ATP5MC3 – ATP synthase F(0) complex subunit C3, mitochondrial in Homo sapiens

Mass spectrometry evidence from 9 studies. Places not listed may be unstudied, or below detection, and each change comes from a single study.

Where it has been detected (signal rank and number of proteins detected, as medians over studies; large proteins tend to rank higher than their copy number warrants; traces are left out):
* IMR-90 cells [#1400 of 8800 (1 study)]
* HT-1080 cells [#2700 of 8900 (1 study)]
* trophectoderm-like cells [#3300 of 8600 (1 study)]
* HepG2 cells [#4300 of 6300 (2 studies, 3600 to 5100)]

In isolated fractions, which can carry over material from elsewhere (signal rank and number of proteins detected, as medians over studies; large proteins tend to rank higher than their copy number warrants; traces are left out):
* K562 cells, lysosomal insoluble fraction [#580 of 3600 (1 study)]

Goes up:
* 10 µM TCBPA vs DMSO (4 days), in in vitro differentiated human SGBS adipocytes: 1.8× (n=4)
* 10 µM TBBPA vs DMSO (8 days), in in vitro differentiated human SGBS adipocytes: 1.7× (n=4)
* 10 µM TBBPS vs DMSO (8 days), in in vitro differentiated human SGBS adipocytes: 1.6× (n=4)
* 10 µM TCBPS vs DMSO (8 days), in in vitro differentiated human SGBS adipocytes: 2.1× (n=4)

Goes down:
* covalent PIN1 inhibitor CL74 vs DMSO, in cultured human cells: 1.4× (n=2)

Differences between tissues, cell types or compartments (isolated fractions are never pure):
* microsomes vs cell lysate, in human HEK293T cells expressing cleavable epitope-tagged REEP5: 3.2× lower (n=3)